**Rattus norvegicus Tor1aip2 – Torsin-1A-interacting protein 2**

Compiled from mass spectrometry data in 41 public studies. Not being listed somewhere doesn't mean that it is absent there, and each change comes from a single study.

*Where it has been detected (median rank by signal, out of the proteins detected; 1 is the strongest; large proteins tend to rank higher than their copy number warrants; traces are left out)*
- submandibular gland	no. 1000 of 4700 (1 study)
- blood	no. 870 of 1400 (1 study)
- liver	no. 1400 of 3400 (11 studies, middle half 1300 to 1600)
- spermatids	no. 1800 of 4200 (1 study)
- prostate	no. 1700 of 3900 (1 study)
- kidney tubules	no. 2200 of 5900 (1 study)
- INS-1 cells	no. 2300 of 5000 (1 study)
- glomerulus	no. 2500 of 6200 (1 study)
- cultured neuronal cells	no. 2600 of 6300 (1 study)
- spermatocytes	no. 2200 of 4300 (1 study)
- bone marrow mesenchymal stromal cells	no. 3000 of 7300 (1 study)
- NR8383 cells	no. 2800 of 6000 (1 study)
- testis	no. 2100 of 3100 (3 studies, 2000 to 3300)
- Sertoli cells	no. 2500 of 4400 (1 study)
- INS-1E cells	no. 3800 of 10000 (1 study)
- R28 cells	no. 2500 of 4200 (1 study)
- RCS cells	no. 2200 of 3400 (1 study)
- heart	no. 3000 of 5700 (2 studies, 2900 to 3100)
- kidney	no. 3400 of 7300 (3 studies, 2200 to 3800)
- cardiomyocytes	no. 2800 of 4700 (2 studies, 1800 to 3700)
- spinal cord	no. 3200 of 6000 (2 studies, 3100 to 3300)
- right atrium	no. 3700 of 5700 (1 study)
- left atrium	no. 3700 of 5600 (1 study)
- neurointermediate lobe of pituitary	no. 4600 of 7400 (2 studies, 4100 to 5100)
- hippocampus	no. 5400 of 8000 (3 studies, 3600 to 5500)

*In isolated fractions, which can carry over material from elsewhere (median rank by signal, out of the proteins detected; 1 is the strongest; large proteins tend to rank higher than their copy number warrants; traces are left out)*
- L6 myoblasts, membranes	no. 1500 of 6200 (1 study)
- liver, microsomes	no. 1400 of 5400 (1 study)
- INS-1E cells, membranes	no. 2100 of 9300 (1 study)

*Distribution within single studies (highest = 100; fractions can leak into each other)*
- fractions of INS-1E cells: membranes 100, whole 43, nucleus 23

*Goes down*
- angiotumoroids of primary rat breast tumor cells co-cultured with adipose-derived microvascular fragments in low-attachment culture vs spheroids of primary rat breast tumor cells grown in low-attachment culture; angiotumoroid (tumor cells plus microvascular fragments) vs tumor cell spheroid: 1.9-fold (n=4)
- membrane-enriched fraction of rat L6 myoblast cell line differentiated into myotubes; 7-day myotubes vs undifferentiated myoblasts: 1.4-fold (n=3)

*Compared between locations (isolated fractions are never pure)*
- Rattus norvegicus; brain vs liver: quantified only in liver (n=3)
- Rattus norvegicus INS-1E cells; membrane fraction vs total lysate: 1.9-fold higher (n=3)
- Rattus norvegicus INS-1E cells; nucleus vs total lysate: 1.9-fold lower (n=3)
- Rattus norvegicus; kidney vs liver: 2.7-fold lower (n=3)
- Rattus norvegicus; liver vs brain: 9.7-fold higher (n=8, technical repeats)
- heart tissue of rats; right atrium vs right ventricle: 1.8-fold higher (n=3)
- Rattus norvegicus; testis vs liver, both fresh frozen: 1.8-fold lower (n=4)

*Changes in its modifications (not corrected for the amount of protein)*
- S104 phosphorylation (Q6P752): differentiated rat L6 myotubes; DNP vs untreated: 2.5-fold higher (n=4)
- S104 phosphorylation (Q6P752): differentiated rat L6 myotubes; thapsigargin vs untreated: 2.1-fold higher (n=4)
- S104 phosphorylation (Q6P752): differentiated rat L6 myotubes; hyperosmotic stress vs untreated: 2-fold higher (n=3)